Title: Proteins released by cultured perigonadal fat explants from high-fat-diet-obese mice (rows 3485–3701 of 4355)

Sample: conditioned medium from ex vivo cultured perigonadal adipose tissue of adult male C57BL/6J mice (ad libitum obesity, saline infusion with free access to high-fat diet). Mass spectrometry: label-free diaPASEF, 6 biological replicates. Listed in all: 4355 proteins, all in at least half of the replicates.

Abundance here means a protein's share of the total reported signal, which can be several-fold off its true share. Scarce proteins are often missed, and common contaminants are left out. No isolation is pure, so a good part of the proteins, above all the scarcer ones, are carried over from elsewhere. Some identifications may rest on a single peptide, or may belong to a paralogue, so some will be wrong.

Gene	Protein id	Name	Amount (ppm)	Seen in	Known location
Dnajc7	Q9QYI3	DnaJ homolog subfamily C member 7	15	6/6	cytoplasm and nucleus
Zdhhc5	Q8VDZ4	Palmitoyltransferase ZDHHC5	15	6/6	cell membrane
F9	P16294	Coagulation factor IX	15	6/6	secreted
Sf3b6	P59708	Splicing factor 3B subunit 6	15	6/6	nucleus
Wdr82	Q8BFQ4	WD repeat-containing protein 82	15	6/6	nucleus and chromosome
Ptgfrn	Q9WV91	Prostaglandin F2 receptor negative regulator	15	6/6	endoplasmic reticulum and Golgi
Chlsn	Q9CXL3	Cholesin	15	6/6	secreted
Dnm1	P39053	Dynamin-1	15	6/6	cell membrane and membrane
Mrpl40	Q9Z2Q5	Large ribosomal subunit protein mL40	15	6/6	mitochondrion
Ctdp1	Q7TSG2	RNA polymerase II subunit A C-terminal domain phosphatase	15	6/6	nucleus and cytoplasm
Slc16a1	P53986	Monocarboxylate transporter 1	15	6/6	cell membrane and basolateral cell membrane
Ubp1	Q811S7	Upstream-binding protein 1	15	6/6	nucleus
C1qtnf5	Q8K479	Complement C1q tumor necrosis factor-related protein 5	15	5/6	secreted
Bacc1	Q9DCT6	BPTF-associated chromatin complex component 1	15	6/6	nucleus
Akap1	O08715	A-kinase anchor protein 1, mitochondrial	15	6/6	mitochondrion and endoplasmic reticulum
Vps16	Q920Q4	Vacuolar protein sorting-associated protein 16 homolog	15	6/6	late endosome membrane and lysosome
Armc6	Q8BNU0	Armadillo repeat-containing protein 6	15	6/6	
Rab3a	P63011	Ras-related protein Rab-3A	15	6/6	cytoplasm and cytosol
Epb41l5	Q8BGS1	Band 4.1-like protein 5	15	6/6	cytoplasm and cell junction
Arhgap17	Q3UIA2	Rho GTPase-activating protein 17	15	6/6	membrane and cytoplasm
Lrp2	A2ARV4	Low-density lipoprotein receptor-related protein 2	15	6/6	apical cell membrane and endosome lumen
Pnpla8	Q8K1N1	Calcium-independent phospholipase A2-gamma	15	4/6	endoplasmic reticulum and mitochondrion
Wipi1	Q8R3E3	WD repeat domain phosphoinositide-interacting protein 1	15	6/6	Golgi and endosome
Git2	Q9JLQ2	ARF GTPase-activating protein GIT2	15	6/6	
P01811	P01811	Ig heavy chain V region UPC10	15	4/6	
Use1	Q9CQ56	Vesicle transport protein USE1	15	6/6	endoplasmic reticulum
Ppp1r11	Q8K1L5	E3 ubiquitin-protein ligase PPP1R11	15	6/6	
Epdr1	Q99M71	Mammalian ependymin-related protein 1	15	6/6	lysosome and secreted
Brap	Q99MP8	BRCA1-associated protein	15	6/6	cytoplasm
Umps	P13439	Uridine 5'-monophosphate synthase	15	6/6	
Tbc1d20	Q9D9I4	TBC1 domain family member 20	15	6/6	membrane
Bcar1	Q61140	Breast cancer anti-estrogen resistance protein 1	15	6/6	cell junction and focal adhesion
Supt5h	O55201	Transcription elongation factor SPT5	15	6/6	nucleus
Rcor1	Q8CFE3	REST corepressor 1	15	5/6	nucleus
Tgfb1i1	Q62219	Transforming growth factor beta-1-induced transcript 1 protein	15	6/6	cell junction and focal adhesion
Rbm42	Q91V81	RNA-binding protein 42	15	6/6	nucleus and cytoplasm
Eeig2	Q8BQS4	EEIG family member 2	15	6/6	
Sfrp2	P97299	Secreted frizzled-related protein 2	15	6/6	secreted
U2af1	Q9D883	Splicing factor U2AF 35 kDa subunit	15	6/6	nucleus
Crppa	Q5RJG7	D-ribitol-5-phosphate cytidylyltransferase	15	6/6	cytoplasm and cytosol
Tbl1x	Q9QXE7	F-box-like/WD repeat-containing protein TBL1X	15	6/6	nucleus
Mlkl	Q9D2Y4	Mixed lineage kinase domain-like protein	15	6/6	cytoplasm and cell membrane
Rbfox2/Rbfox1	Q8BP71	RNA binding protein fox-1 homolog 2	15	5/6	nucleus and cytoplasm
Cd302	Q9DCG2	CD302 antigen	14	5/6	membrane and cell projection
Pipox	Q9D826	Peroxisomal sarcosine oxidase	14	5/6	peroxisome
Cbr2	P08074	Carbonyl reductase [NADPH] 2	14	6/6	mitochondrion
Gdpgp1	Q3TLS3	GDP-D-glucose phosphorylase 1	14	6/6	cytoplasm
Arf6	P62331	ADP-ribosylation factor 6	14	6/6	cytoplasm and cytosol
Smad3	Q8BUN5	Mothers against decapentaplegic homolog 3	14	6/6	cytoplasm and nucleus
Adam9	Q61072	Disintegrin and metalloproteinase domain-containing protein 9	14	6/6	cell membrane
Ubac2	Q8R1K1	Ubiquitin-associated domain-containing protein 2	14	6/6	endoplasmic reticulum
Arhgap25	Q8BYW1	Rho GTPase-activating protein 25	14	5/6	
Gtpbp1	O08582	GTP-binding protein 1	14	6/6	cytoplasm
Apobr	Q8VBT6	Apolipoprotein B receptor	14	6/6	cell membrane
Ythdf3	Q8BYK6	YTH domain-containing family protein 3	14	6/6	cytoplasm and cytosol
H2-Q8	P14430	H-2 class I histocompatibility antigen, Q8 alpha chain	14	5/6	membrane
Fcho2	Q3UQN2	F-BAR domain only protein 2	14	6/6	membrane and clathrin-coated pit
Srp54	P14576	Signal recognition particle subunit SRP54	14	6/6	nucleus and cytoplasm
Bcl10	Q9Z0H7	B-cell lymphoma/leukemia 10	14	6/6	cytoplasm and membrane raft
Eps8	Q08509	Epidermal growth factor receptor kinase substrate 8	14	6/6	cytoplasm and cell cortex
Lep	P41160	Leptin	14	6/6	secreted
Prpf4	Q9DAW6	U4/U6 small nuclear ribonucleoprotein Prp4	14	5/6	nucleus
Crlf3	Q9Z2L7	Cytokine receptor-like factor 3	14	6/6	cytoplasm
Washc5	Q8C2E7	WASH complex subunit 5	14	6/6	cytoplasm and cytosol
Hdac1	O09106	Histone deacetylase 1	14	6/6	nucleus
Plrg1	Q922V4	Pleiotropic regulator 1	14	6/6	nucleus
Rgn	Q64374	Regucalcin	14	6/6	cytoplasm
Galt	Q03249	Galactose-1-phosphate uridylyltransferase	14	6/6	
Tfrc	Q62351	Transferrin receptor protein 1	14	5/6	cell membrane and melanosome
Cd48	P18181	CD48 antigen	14	5/6	cell membrane and membrane raft
Mmp12	P34960	Macrophage metalloelastase	14	6/6	secreted and extracellular space
Prkab1	Q9R078	5'-AMP-activated protein kinase subunit beta-1	14	6/6	
Wipi2	Q80W47	WD repeat domain phosphoinositide-interacting protein 2	14	6/6	preautophagosomal structure membrane
Proz	Q9CQW3	Vitamin K-dependent protein Z	14	6/6	secreted
Mrpl49	Q9CQ40	Large ribosomal subunit protein mL49	14	6/6	mitochondrion
Atpaf1	Q811I0	ATP synthase mitochondrial F1 complex assembly factor 1	14	6/6	mitochondrion
Taok1	Q5F2E8	Serine/threonine-protein kinase TAO1	14	6/6	cytoplasm
Siae	P70665	Sialate O-acetylesterase	14	6/6	lysosome and cytoplasm
Xrn2	Q9DBR1	5'-3' exoribonuclease 2	14	6/6	nucleus and nucleolus
Adam10	O35598	Disintegrin and metalloproteinase domain-containing protein 10	14	6/6	cell membrane and Golgi
Zc2hc1a	Q8BJH1	Zinc finger C2HC domain-containing protein 1A	14	6/6	
Acsm5	Q8BGA8	Acyl-coenzyme A synthetase ACSM5, mitochondrial	14	6/6	mitochondrion
Tbc1d23	Q8K0F1	TBC1 domain family member 23	14	6/6	Golgi and cytoplasmic vesicle
Atp2a2	O55143	Sarcoplasmic/endoplasmic reticulum calcium ATPase 2	14	6/6	endoplasmic reticulum and sarcoplasmic reticulum membrane
Znf185	Q62394	Zinc finger protein 185	14	6/6	cytoplasm and cytoskeleton
Clic6	Q8BHB9	Chloride intracellular channel protein 6	14	5/6	cytoplasm and cell membrane
Mrpl1	Q99N96	Large ribosomal subunit protein uL1m	14	6/6	mitochondrion
Elp4	Q9ER73	Elongator complex protein 4	14	6/6	cytoplasm and nucleus
Mknk1	O08605	MAP kinase-interacting serine/threonine-protein kinase 1	14	6/6	
Capn7	Q9R1S8	Calpain-7	14	5/6	nucleus
Gnl1	P36916	Guanine nucleotide-binding protein-like 1	14	5/6	
Gdf15	Q9Z0J7	Growth/differentiation factor 15	14	6/6	secreted
Ccar2	Q8VDP4	Cell cycle and apoptosis regulator protein 2	14	6/6	nucleus and cytoplasm
Amy2a5	P00688	Pancreatic alpha-amylase 2a5	14	6/6	secreted and extracellular space
Anapc2	Q8BZQ7	Anaphase-promoting complex subunit 2	14	6/6	
Vps39	Q8R5L3	Vam6/Vps39-like protein	14	6/6	cytoplasm and lysosome
Inhbb	Q04999	Inhibin beta B chain	14	6/6	secreted
Tmod2	Q9JKK7	Tropomodulin-2	14	6/6	cytoplasm and cytoskeleton
Vma22	Q8VE99	Vacuolar ATPase assembly protein VMA22	14	6/6	endosome and lysosome
Accs	A2AIG8	1-aminocyclopropane-1-carboxylate synthase-like protein 1	14	5/6	
Ldhd	Q7TNG8	Probable D-lactate dehydrogenase, mitochondrial	14	6/6	mitochondrion
Ddc	O88533	Aromatic-L-amino-acid decarboxylase	14	6/6	
Bnip2	O54940	BCL2/adenovirus E1B 19 kDa protein-interacting protein 2	14	6/6	cytoplasm and perinuclear region
Abcf2	Q99LE6	ATP-binding cassette sub-family F member 2	14	5/6	
Eml3	Q8VC03	Echinoderm microtubule-associated protein-like 3	14	6/6	cytoplasm and cytoskeleton
Gla	P51569	Alpha-galactosidase A	14	6/6	lysosome
Scyl2	Q8CFE4	SCY1-like protein 2	14	6/6	cytoplasmic vesicle and clathrin-coated vesicle
Vps11	Q91W86	Vacuolar protein sorting-associated protein 11 homolog	14	6/6	late endosome membrane and lysosome
Acbd6	Q9D061	Acyl-CoA-binding domain-containing protein 6	14	6/6	cytoplasm and nucleus
Armt1	A6H630	Damage-control phosphatase ARMT1	14	6/6	
Chchd3	Q9CRB9	MICOS complex subunit Mic19	14	6/6	mitochondrion and cytoplasm
Cggbp1	Q8BHG9	CGG triplet repeat-binding protein 1	14	5/6	nucleus
Aftph	Q80WT5	Aftiphilin	14	6/6	cytoplasm and perinuclear region
Pkia	P63248	cAMP-dependent protein kinase inhibitor alpha	14	6/6	
Pih1d1	Q9CQJ2	PIH1 domain-containing protein 1	14	6/6	nucleus
Col5a2	Q3U962	Collagen alpha-2(V) chain	14	6/6	secreted and extracellular space
Bin2	D3Z6Q9	Bridging integrator 2	14	6/6	cytoplasm and cell projection
Man2a1	P27046	Alpha-mannosidase 2	14	6/6	Golgi
Gpnmb	Q99P91	Transmembrane glycoprotein NMB	14	6/6	cell membrane and melanosome membrane
Kcmf1	Q80UY2	E3 ubiquitin-protein ligase KCMF1	14	6/6	cytoplasm and late endosome
Mindy3	Q9CV28	Ubiquitin carboxyl-terminal hydrolase MINDY-3	14	6/6	nucleus
Vav2	Q60992	Guanine nucleotide exchange factor VAV2	14	6/6	
Dpp8	Q80YA7	Dipeptidyl peptidase 8	14	6/6	cytoplasm
Lama5	Q61001	Laminin subunit alpha-5	14	6/6	secreted and extracellular space
Cnrip1	Q5M8N0	CB1 cannabinoid receptor-interacting protein 1	14	6/6	
Dpep2	Q8C255	Dipeptidase 2	14	6/6	membrane
Rab3gap2	Q8BMG7	Rab3 GTPase-activating protein non-catalytic subunit	14	6/6	cytoplasm and endoplasmic reticulum
Prmt9	Q3U3W5	Protein arginine N-methyltransferase 9	14	6/6	cytoplasm
Reep3	Q99KK1	Receptor expression-enhancing protein 3	14	6/6	endoplasmic reticulum
Scamp3	O35609	Secretory carrier-associated membrane protein 3	14	6/6	membrane
Srgap2	Q91Z67	SLIT-ROBO Rho GTPase-activating protein 2	14	6/6	cell membrane and cell projection
Sart1	Q9Z315	U4/U6.U5 tri-snRNP-associated protein 1	14	6/6	nucleus
Atp1b3	P97370	Sodium/potassium-transporting ATPase subunit beta-3	14	6/6	apical cell membrane and basolateral cell membrane
Oxsm	Q9D404	3-oxoacyl-[acyl-carrier-protein] synthase, mitochondrial	13	6/6	mitochondrion
Timm29	Q8BGX2	Mitochondrial import inner membrane translocase subunit Tim29	13	6/6	mitochondrion
Lrmda	Q9D9B4	Leucine-rich melanocyte differentiation-associated protein	13	6/6	
Sptb	P15508	Spectrin beta chain, erythrocytic	13	6/6	cytoplasm and cytoskeleton
Tcerg1	Q8CGF7	Transcription elongation regulator 1	13	5/6	nucleus
Cdc73	Q8JZM7	Parafibromin	13	6/6	nucleus
Fxr1	Q61584	RNA-binding protein FXR1	13	6/6	cytoplasm and cytoplasmic ribonucleoprotein granule
Was	P70315	Actin nucleation-promoting factor WAS	13	6/6	cytoplasm and cytoskeleton
Fhl2	O70433	Four and a half LIM domains protein 2	13	6/6	cytoplasm and nucleus
Enpep	P16406	Glutamyl aminopeptidase	13	6/6	cell membrane
Nop10	Q9CQS2	H/ACA ribonucleoprotein complex subunit 3	13	6/6	nucleus and nucleolus
Mlec	Q6ZQI3	Malectin	13	6/6	endoplasmic reticulum
Trit1	Q80UN9	tRNA dimethylallyltransferase	13	5/6	mitochondrion and cytoplasm
Sh3bp1	P55194	SH3 domain-binding protein 1	13	6/6	cell projection and cell junction
Svs3a	F2Z472	Seminal vesicle secretory protein 3A	13	4/6	secreted
Tp53bp1	P70399	TP53-binding protein 1	13	6/6	nucleus and chromosome
Cwc15	Q9JHS9	Spliceosome-associated protein CWC15 homolog	13	6/6	nucleus
Exosc5	Q9CRA8	Exosome complex component RRP46	13	6/6	nucleus and nucleolus
Ophn1	Q99J31	Oligophrenin-1	13	4/6	postsynapse and presynapse
Il6st	Q00560	Interleukin-6 receptor subunit beta	13	6/6	cell membrane
Vwa1	Q8R2Z5	von Willebrand factor A domain-containing protein 1	13	6/6	secreted and extracellular space
Ccm2	Q8K2Y9	Cerebral cavernous malformations protein 2 homolog	13	6/6	cytoplasm
Vhl	P40338	von Hippel-Lindau disease tumor suppressor	13	3/6	cytoplasm and cell membrane
Ccdc9b	A3KGF9	Coiled-coil domain-containing protein 9B	13	6/6	
Sell	P18337	L-selectin	13	6/6	cell membrane
Gan	Q8CA72	Gigaxonin	13	6/6	cytoplasm and cytoskeleton
Iqgap2	Q3UQ44	Ras GTPase-activating-like protein IQGAP2	13	6/6	
Trappc5	Q9CQA1	Trafficking protein particle complex subunit 5	13	6/6	Golgi and endoplasmic reticulum
Pbxip1	Q3TVI8	Pre-B-cell leukemia transcription factor-interacting protein 1	13	6/6	cytoplasm and cytoskeleton
Gskip	Q8BGR8	GSK3B-interacting protein	13	5/6	cytoplasm and nucleus
Dcun1d3	Q8K0V2	DCN1-like protein 3	13	6/6	cell membrane and cytoplasm
Elp3	Q9CZX0	Elongator complex protein 3	13	4/6	cytoplasm and nucleus
Ppp1r12c	Q3UMT1	Protein phosphatase 1 regulatory subunit 12C	13	6/6	cytoplasm and cytoskeleton
Znf207	Q9JMD0	BUB3-interacting and GLEBS motif-containing protein ZNF207	13	6/6	nucleus and chromosome
Mapkapk2	P49138	MAP kinase-activated protein kinase 2	13	6/6	cytoplasm and nucleus
Golga3	P55937	Golgin subfamily A member 3	13	6/6	cytoplasm and Golgi
Ndufs1	Q91VD9	NADH-ubiquinone oxidoreductase 75 kDa subunit, mitochondrial	13	6/6	mitochondrion
Atxn2	O70305	Ataxin-2	13	6/6	cytoplasm
Vps52	Q8C754	Vacuolar protein sorting-associated protein 52 homolog	13	6/6	Golgi and endosome membrane
Lpxn	Q99N69	Leupaxin	13	6/6	cytoplasm and cell junction
Tprg1l	Q9DBS2	Tumor protein p63-regulated gene 1-like protein	13	6/6	cytoplasmic vesicle and secretory vesicle
Fam50a	Q9WV03	Protein FAM50A	13	6/6	nucleus
Cfap418	Q3UJP5	Cilia- and flagella-associated protein 418	13	6/6	cytoplasm and photoreceptor inner segment
Nat2	P50295	Arylamine N-acetyltransferase 2	13	5/6	cytoplasm
Npm3	Q9CPP0	Nucleoplasmin-3	13	6/6	nucleus and nucleolus
Mpdu1	Q9R0Q9	Mannose-P-dolichol utilization defect 1 protein	13	6/6	membrane
Enpp5	Q9EQG7	Ectonucleotide pyrophosphatase/phosphodiesterase family member 5	13	6/6	secreted and membrane
Cd84	Q18PI6	SLAM family member 5	13	6/6	cell membrane
H2ac21	Q64522	Histone H2A type 2-B	13	6/6	nucleus and chromosome
Smndc1	Q8BGT7	Survival of motor neuron-related-splicing factor 30	13	6/6	nucleus and cajal body
Arfgap1	Q9EPJ9	ADP-ribosylation factor GTPase-activating protein 1	13	6/6	cytoplasm and Golgi
Nadsyn1	Q711T7	Glutamine-dependent NAD(+) synthetase	13	6/6	
Slc4a2	P13808	Anion exchange protein 2	13	6/6	apical cell membrane and basolateral cell membrane
Rab8b	P61028	Ras-related protein Rab-8B	13	6/6	cell membrane and cytoplasmic vesicle
Pdk1	Q8BFP9	[Pyruvate dehydrogenase (acetyl-transferring)] kinase isozyme 1, mitochondrial	13	5/6	mitochondrion
Pcid2	Q8BFV2	PCI domain-containing protein 2	13	6/6	cytoplasm and nucleus
Heatr3	Q8BQM4	HEAT repeat-containing protein 3	13	6/6	
Larp1	Q6ZQ58	La-related protein 1	13	6/6	cytoplasm and cytoplasmic granule
Nmt2	O70311	Glycylpeptide N-tetradecanoyltransferase 2	13	4/6	cytoplasm and membrane
Sec23ip	Q6NZC7	SEC23-interacting protein	13	6/6	cytoplasmic vesicle and copii-coated vesicle membrane
Anxa9	Q9JHQ0	Annexin A9	13	6/6	
Plin2	P43883	Perilipin-2	13	6/6	membrane and lipid droplet
Ppp1r14a	Q91VC7	Protein phosphatase 1 regulatory subunit 14A	13	4/6	cytoplasm
Fbxo3	Q9DC63	F-box only protein 3	13	6/6	nucleus
Ifngr1	P15261	Interferon gamma receptor 1	13	6/6	cell membrane
Prrg3	Q6PAQ9	Transmembrane gamma-carboxyglutamic acid protein 3	13	3/6	membrane
Cpsf6	Q6NVF9	Cleavage and polyadenylation specificity factor subunit 6	13	6/6	nucleus and nucleoplasm
Spin1	Q61142	Spindlin-1	13	6/6	nucleus and cytoplasm
Hectd3	Q3U487	E3 ubiquitin-protein ligase HECTD3	13	6/6	cytoplasm and perinuclear region
Tmem205	Q91XE8	Transmembrane protein 205	13	4/6	membrane
Pfkm	P47857	ATP-dependent 6-phosphofructokinase, muscle type	13	6/6	cytoplasm and cell projection
Iigp1	Q9QZ85	Interferon-inducible GTPase 1	13	6/6	cytoplasm and nucleus
Ranbp2	Q9ERU9	E3 SUMO-protein ligase RanBP2	13	6/6	nucleus and nuclear pore complex
Poglut3	G5E897	Protein O-glucosyltransferase 3	13	5/6	endoplasmic reticulum
Exoc7	O35250	Exocyst complex component 7	13	6/6	cytoplasm and cytosol
Osbpl8	B9EJ86	Oxysterol-binding protein-related protein 8	13	5/6	endoplasmic reticulum and nucleus
Wdr48	Q8BH57	WD repeat-containing protein 48	13	6/6	nucleus and cytoplasm
Pi4k2a	Q2TBE6	Phosphatidylinositol 4-kinase type 2-alpha	13	4/6	Golgi and membrane raft
Fyco1	Q8VDC1	FYVE and coiled-coil domain-containing protein 1	13	6/6	cytoplasmic vesicle and autophagosome
Pkig	O70139	cAMP-dependent protein kinase inhibitor gamma	13	6/6	
Eml1	Q05BC3	Echinoderm microtubule-associated protein-like 1	13	6/6	cytoplasm and perinuclear region
Prg4	Q9JM99	Proteoglycan 4	13	6/6	secreted
Sec14l4	Q8R0F9	SEC14-like protein 4	13	6/6	
Pawr	Q925B0	PRKC apoptosis WT1 regulator protein	13	6/6	cytoplasm and nucleus